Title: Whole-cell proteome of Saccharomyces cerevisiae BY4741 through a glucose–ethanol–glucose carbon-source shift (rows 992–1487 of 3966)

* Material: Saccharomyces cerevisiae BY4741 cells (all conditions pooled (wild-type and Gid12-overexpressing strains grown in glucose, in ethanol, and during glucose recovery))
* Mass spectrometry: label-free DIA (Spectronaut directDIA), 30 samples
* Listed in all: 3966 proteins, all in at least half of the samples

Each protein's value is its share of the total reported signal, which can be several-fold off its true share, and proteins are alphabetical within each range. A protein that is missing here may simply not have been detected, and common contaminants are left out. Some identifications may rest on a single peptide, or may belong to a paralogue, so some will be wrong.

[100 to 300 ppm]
* ADY2 [P25613]
* AIM41 [Q12032]
* ALT1 [P52893]
* APE4 [P38821]
* ARD1 [P07347]
* ARF2 [P19146]
* ARG4 [P04076]
* ARI1 [P53111]
* ATG27 [P46989]
* BEM2 [P39960]
* CDC21 [P06785]
* CHK1 [P38147]
* CIC1 [P38779]
* CIR1 [P42940]
* CIT3 [P43635]
* COT1 [P32798]
* COX12 [Q01519]
* CPA2 [P03965]
* CYB2 [P00175]
* DBP10 [Q12389]
* DIM1 [P41819]
* DST1 [P07273]
* DUS3 [Q06053]
* DYN1 [P36022]
* EFM1 [P38732]
* ELO3 [P40319]
* EMC1 [P25574]
* EMC2 [P47133]
* ENP1 [P38333]
* ENT3 [P47160]
* ERG12 [P07277]
* ERG26 [P53199]
* ERG3 [P32353]
* ERG4 [P25340]
* ERP1 [Q05359]
* ERV29 [P53337]
* ESC1 [Q03661]
* ESS1 [P22696]
* FAA1 [P30624]
* FAA3 [P39002]
* FAB1 [P34756]
* FMP52 [P40008]
* GAR1 [P28007]
* GCD6 [P32501]
* GCY1 [P14065]
* GIM5 [Q04493]
* GLO2 [Q05584]
* GNP1 [P48813]
* GPP2 [P40106]
* GRE2 [Q12068]
* HEK2 [P38199]
* HEM1 [P09950]
* HEM2 [P05373]
* HFD1 [Q04458]
* HGH1 [P48362]
* HIS6 [P40545]
* HIS7 [P33734]
* HMT1 [P38074]
* IFA38 [P38286]
* IMP4 [P53941]
* IRC24 [P40580]
* IST2 [P38250]
* KRI1 [P42846]
* LSM5 [P40089]
* MDG1 [P53885]
* MDH3 [P32419]
* MIA40 [P36046]
* MIC26 [P50087]
* MIC60 [P36112]
* MRP13 [P12686]
* MRP21 [P38175]
* MSC6 [Q08818]
* MSC7 [P38694]
* MSH2 [P25847]
* NAN1 [Q02931]
* NAT1 [P12945]
* NOP7 [P53261]
* NSA1 [P53136]
* NSA2 [P40078]
* NUP57 [P48837]
* OAC1 [P32332]
* ODC1 [Q03028]
* PCM1 [P38628]
* PDX3 [P38075]
* PHO13 [P19881]
* PRD1 [P25375]
* PTC1 [P35182]
* PTK2 [P47116]
* PUT2 [P07275]
* QCR10 [P37299]
* QNS1 [P38795]
* RBD2 [Q12270]
* RCK2 [P38623]
* RDI1 [Q12434]
* REI1 [P38344]
* RNQ1 [P25367]
* RPC19 [P28000]
* RPL15B [P54780]
* RPN10 [P38886]
* RPN12 [P32496]
* RPN7 [Q06103]
* RRP3 [P38712]
* RTT106 [P40161]
* SDH4 [P37298]
* SDS23 [P53172]
* SEC18 [P18759]
* SEC7 [P11075]
* SEC72 [P39742]
* SEG1 [Q04279]
* SEM1 [O94742]
* SER33 [P40510]
* SHP1 [P34223]
* SMI1 [P32566]
* SNC2 [P33328]
* SNF4 [P12904]
* SNF7 [P39929]
* SOL2 [P37262]
* SPA2 [P23201]
* SPT15 [P13393]
* SSO1 [P32867]
* SST2 [P11972]
* STT3 [P39007]
* SWH1 [P35845]
* SWP1 [Q02795]
* SYP1 [P25623]
* TES1 [P41903]
* TMA108 [P40462]
* TMA46 [Q12000]
* TUM1 [Q08686]
* UBC13 [P52490]
* UBC7 [Q02159]
* UBP6 [P43593]
* URA8 [P38627]
* UTP10 [P42945]
* UTP14 [Q04500]
* UTP8 [P53276]
* VAC8 [P39968]
* VPS74 [Q06385]
* XPT1 [P47165]
* YBR056W [P38081]
* YGR054W [P53235]
* YJU3 [P28321]
* YNR021W [P53723]
* YPQ1 [Q12010]
* YPR148C [Q06523]
* YRO2 [P38079]
* ZTA1 [P38230]

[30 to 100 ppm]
* AAH1 [P53909]
* ABP140 [Q08641]
* AIM24 [P47127]
* ALB1 [P47019]
* ALD2 [P47771]
* ALG9 [P53868]
* ANP1 [P32629]
* ARC19 [P33204]
* ARC40 [P38328]
* ATP6 [P00854]
* AXL1 [P40851]
* BCH1 [Q05029]
* BCP1 [Q06338]
* BDH1 [P39714]
* BFR2 [Q06631]
* BMS1 [Q08965]
* BNA3 [P47039]
* BNA6 [P43619]
* BUD20 [Q08004]
* CAJ1 [P39101]
* CAP2 [P13517]
* CAT2 [P32796]
* CAT8 [P39113]
* CCS1 [P40202]
* CCW14 [O13547]
* CDC39 [P25655]
* CDC42 [P19073]
* CDC53 [Q12018]
* CDC73 [Q06697]
* CDS1 [P38221]
* CGR1 [P53188]
* CHS5 [Q12114]
* CIR2 [Q08822]
* CKA2 [P19454]
* CKI1 [P20485]
* CMP2 [P14747]
* CNA1 [P23287]
* CNB1 [P25296]
* COQ6 [P53318]
* COX15 [P40086]
* COX7 [P10174]
* CSE1 [P33307]
* CST6 [P40535]
* CTT1 [P06115]
* DAD2 [P36162]
* DDI1 [P40087]
* DID2 [P69771]
* DID4 [P36108]
* DIS3 [Q08162]
* DLD2 [P46681]
* DOG2 [P38773]
* DOT5 [P40553]
* DPH1 [P40487]
* DPH2 [P32461]
* DRE2 [P36152]
* EAP1 [P36041]
* ECM1 [P39715]
* EHD3 [P28817]
* ELP2 [P42935]
* EMC5 [P40540]
* EMG1 [Q06287]
* EMP46 [Q12396]
* EMP47 [P43555]
* EMP70 [P32802]
* ERG5 [P54781]
* ERG8 [P24521]
* ESF1 [Q06344]
* ETT1 [Q08421]
* FES1 [P38260]
* FET3 [P38993]
* FMP45 [Q07651]
* FOL2 [P51601]
* FZO1 [P38297]
* GAC1 [P28006]
* GAD1 [Q04792]
* GBP2 [P25555]
* GCD1 [P09032]
* GCD2 [P12754]
* GCV2 [P49095]
* GDS1 [P41913]
* GEA2 [P39993]
* GET1 [P53192]
* GET2 [P40056]
* GET4 [Q12125]
* GGA2 [P38817]
* GGC1 [P38988]
* GLC8 [P41818]
* GND2 [P53319]
* GPI16 [P38875]
* GPM2 [Q12008]
* GPT2 [P36148]
* GRX3 [Q03835]
* GRX4 [P32642]
* GRX5 [Q02784]
* GSH2 [Q08220]
* GSP2 [P32836]
* HAL9 [Q12180]
* HAM1 [P47119]
* HHO1 [P53551]
* HOC1 [P47124]
* HOG1 [P32485]
* HRK1 [Q08732]
* HSP31 [Q04432]
* ICL2 [Q12031]
* IES5 [P40060]
* IKI3 [Q06706]
* IMA3/IMA4/IMA2 [P0CW40]
* IML2 [P47031]
* INO80 [P53115]
* IPI3 [P53877]
* ISU2 [Q12056]
* KAP104 [P38217]
* KAP114 [P53067]
* KEL1 [P38853]
* KEL3 [Q08979]
* KRE6 [P32486]
* KRE9 [P39005]
* LCB2 [P40970]
* LEC1 [Q06839]
* LHS1 [P36016]
* LSM12 [P38828]
* LSM7 [P53905]
* LYS4 [P49367]
* MAS2 [P11914]
* MCM1 [P11746]
* MEF1 [P25039]
* MET22 [P32179]
* MEU1 [Q07938]
* MGM101 [P32787]
* MIC19 [P43594]
* MLP1 [Q02455]
* MNN10 [P50108]
* MNN5 [P46982]
* MNN9 [P39107]
* MPM1 [P40364]
* MPP10 [P47083]
* MRI1 [Q06489]
* MRN1 [Q08925]
* MRPL35 [Q06678]
* MRX12 [P47084]
* MRX9 [Q07349]
* MSS116 [P15424]
* MSS51 [P32335]
* MTR4 [P47047]
* MXR1 [P40029]
* NAB2 [P32505]
* NAB3 [P38996]
* NAM9 [P27929]
* NAS6 [P50086]
* NBA1 [Q08229]
* NBR9 [Q08954]
* NDE2 [Q07500]
* NET1 [P47035]
* NFS1 [P25374]
* NFU1 [P32860]
* NIF3 [P53081]
* NIT3 [P49954]
* NMA1 [Q06178]
* NMA111 [P53920]
* NNR2 [P36059]
* NOC4 [Q06512]
* NOP6 [Q07623]
* NPC2 [Q12408]
* NSG1 [P38837]
* NUP120 [P35729]
* NUP157 [P40064]
* NUP159 [P40477]
* NUP192 [P47054]
* NUP82 [P40368]
* OLE1 [P21147]
* OPI10 [Q08202]
* OSH7 [P38755]
* OST1 [P41543]
* PAC10 [P48363]
* PAF1 [P38351]
* PAR32 [Q12515]
* PAT1 [P25644]
* PBP1 [P53297]
* PDH1 [Q12428]
* PDR12 [Q02785]
* PEP1 [P32319]
* PEX11 [Q12462]
* PEX14 [P53112]
* PEX19 [Q07418]
* PFD1 [P46988]
* PHO11 [P35842]
* PHO8 [P11491]
* PHO81 [P17442]
* PHO85 [P17157]
* PIN3 [Q06449]
* PLB1 [P39105]
* PMR1 [P13586]
* POB3 [Q04636]
* PPH21 [P23594]
* PPZ2 [P33329]
* PRK1 [P40494]
* PRO1 [P32264]
* PSG1 [P36081]
* PSP2 [P50109]
* PUS1 [Q12211]
* PUS7 [Q08647]
* QCR6 [P00127]
* QCR8 [P08525]
* RAX1 [Q08760]
* RBG2 [P53295]
* RCF2 [P53721]
* RCN2 [Q12044]
* RDL2 [Q08742]
* REH1 [Q06709]
* REP2 [P03872]
* RER1 [P25560]
* REX4 [Q08237]
* RFA1 [P22336]
* RFC2 [P40348]
* RFC3 [P38629]
* RGC1 [Q06108]
* RHO5 [P53879]
* RIB1 [P38066]
* RIO2 [P40160]
* RIX7 [Q07844]
* RPB4 [P20433]
* RPF1 [P38805]
* RPN5 [Q12250]
* RPO26 [P20435]
* RQT4 [P36119]
* RRP1 [P35178]
* RRP14 [P36080]
* RRP45 [Q05636]
* RRP9 [Q06506]
* RSA4 [P25382]
* RSC8 [P43609]
* RSM10 [Q03201]
* RSM19 [P53733]
* RSN1 [Q03516]
* RTF1 [P53064]
* RTG2 [P32608]
* RTN2 [Q12443]
* RTS1 [P38903]
* RTT10 [Q08924]
* RUP1 [Q12242]
* RVS167 [P39743]
* SAN1 [P22470]
* SBH2 [P52871]
* SDH8 [P38345]
* SDS22 [P36047]
* SEC16 [P48415]
* SEC65 [P29478]
* SEC66 [P33754]
* SEH1 [P53011]
* SFB3 [P38810]
* SGN1 [P40561]
* SHS1 [Q07657]
* SIT4 [P20604]
* SKI2 [P35207]
* SLA1 [P32790]
* SLC1 [P33333]
* SLX9 [P53251]
* SLY1 [P22213]
* SML1 [Q04964]
* SNC1 [P31109]
* SNF1 [P06782]
* SPC110 [P32380]
* SPE1 [P08432]
* SPN1 [Q06505]
* SQT1 [P35184]
* SRP102 [P36057]
* SRP14 [P38985]
* SRP21 [P32342]
* SRP68 [P38687]
* SSD1 [P24276]
* SSM4 [P40318]
* SSQ1 [Q05931]
* STE2 [D6VTK4]
* STE20 [Q03497]
* STO1 [P34160]
* SUR7 [P54003]
* SVL3 [Q03088]
* SXM1 [Q04175]
* TAE1 [P38340]
* TAT1 [P38085]
* TCB2 [P48231]
* TCD2 [P36101]
* TDA10 [P42938]
* TDA3 [P38758]
* TFS1 [P14306]
* TIF4632 [P39936]
* TIM11 [P81449]
* TIM13 [P53299]
* TIM17 [P39515]
* TKL2 [P33315]
* TMA16 [Q08687]
* TMA17 [Q12513]
* TOH1 [P46992]
* TOM5 [P80967]
* TOM6 [P33448]
* TOP1 [P04786]
* TOP2 [P06786]
* TPK2 [P06245]
* TPO3 [Q06451]
* TRE2 [Q08693]
* TRM112 [P53738]
* TRM3 [Q07527]
* TRM5 [P38793]
* TRM8 [Q12009]
* TRM82 [Q03774]
* TSR1 [Q07381]
* TY1B-BL [Q12490]
* UBA4 [P38820]
* UBC5 [P15732]
* UBP1 [P25037]
* UBP3 [Q01477]
* UBP9 [P39967]
* UBX7 [P38349]
* UFD1 [P53044]
* URM1 [P40554]
* UTP15 [Q04305]
* UTP18 [P40362]
* UTP20 [P35194]
* UTP21 [Q06078]
* UTP22 [P53254]
* UTP5 [Q04177]
* UTR2 [P32623]
* VID27 [P40157]
* VPS13 [Q07878]
* VPS15 [P22219]
* VPS21 [P36017]
* VPS35 [P34110]
* VPS68 [Q12016]
* YAK1 [P14680]
* YBL036C [P38197]
* YBT1 [P32386]
* YCK1 [P23291]
* YCR087C-A [P37263]
* YDL086W [Q07505]
* YGL140C [P53120]
* YGL242C [P53066]
* YGR210C [P42942]
* YJL055W [P47044]
* YMR090W [Q04304]
* YMR31 [P19955]
* YNL108C [P53929]
* YOL057W [Q08225]
* YOL098C [Q12496]
* YOR283W [Q12040]
* YPD1 [Q07688]
* YPR098C [Q06089]
* YPR172W [Q06608]
* YRA2 [P36036]
* YSC84 [P32793]